# MSMEG_0002 (6-phosphogluconate dehydrogenase, decarboxylating) in Mycolicibacterium smegmatis

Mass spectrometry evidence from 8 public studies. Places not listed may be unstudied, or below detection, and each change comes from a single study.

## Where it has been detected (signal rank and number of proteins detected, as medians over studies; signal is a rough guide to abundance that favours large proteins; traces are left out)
cultured cells	rank 540 of 2800 (7 studies, 190 to 1200)

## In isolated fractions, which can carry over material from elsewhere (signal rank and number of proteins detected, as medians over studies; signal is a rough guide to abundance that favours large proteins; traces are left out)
cultured cells, soluble fraction	rank 370 of 1600 (1 study)
cultured cells, ribosomes	rank 870 of 3100 (1 study)

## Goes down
altRP complement vs ΔaltRP mutant, both zinc-limited [Mycolicibacterium smegmatis mc2155 altRP deletion mutant complemented with altRP in trans cultures vs Mycolicibacterium smegmatis mc2155 altRP operon deletion mutant cultures]: 2.6-fold (n=3)